== gmps-1 Probable GMP synthase [glutamine-hydrolyzing], Caenorhabditis elegans ==

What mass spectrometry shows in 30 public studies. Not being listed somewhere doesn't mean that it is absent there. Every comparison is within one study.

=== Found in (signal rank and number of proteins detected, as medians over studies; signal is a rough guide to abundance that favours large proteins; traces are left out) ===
  embryo; rank 500 of 1900 (1 study)
  young adult; rank 850 of 5200 (2 studies, 610 to 1100)
  whole animal; rank 810 of 4700 (4 studies, 660 to 1000)
  whole body; rank 950 of 5100 (9 studies, middle half 670 to 1200)
  larva; rank 820 of 3300 (1 study)
  dauer larva; rank 840 of 3100 (1 study)
  gonad; rank 770 of 2500 (1 study)
  L4 larva; rank 1100 of 3800 (2 studies, 990 to 1200)
  whole organism; rank 1200 of 4100 (6 studies, 750 to 1400)
  intestine; rank 930 of 2100 (1 study)
  whole worm; rank 780 of 1400 (1 study)
  adult worm; rank 1100 of 2100 (1 study)
  gravid adult; rank 1500 of 3400 (1 study)

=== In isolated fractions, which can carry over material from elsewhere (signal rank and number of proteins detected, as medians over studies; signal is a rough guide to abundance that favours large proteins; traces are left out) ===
  whole-animal lysate, soluble fraction; rank 520 of 4000 (1 study)
  whole animal, insoluble fraction; rank 590 of 3900 (1 study)
  L4 larva, mitochondria; rank 1300 of 5900 (1 study)

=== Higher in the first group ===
  added Sip1 vs no added chaperone [insoluble fraction of lysate from non-synchronized hsp-17 deletion Caenorhabditis elegans heated at 37 °C]: 5.6x (n=4)

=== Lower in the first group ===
  added Hsp16.2 vs no added chaperone [insoluble fraction of lysate from non-synchronized hsp-17 deletion Caenorhabditis elegans heated at 37 °C]: 3.9x (n=4)

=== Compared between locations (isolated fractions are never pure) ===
  gonad vs intestine, tissue pooled from five worms [Caenorhabditis elegans]: 2.2x higher (n=4)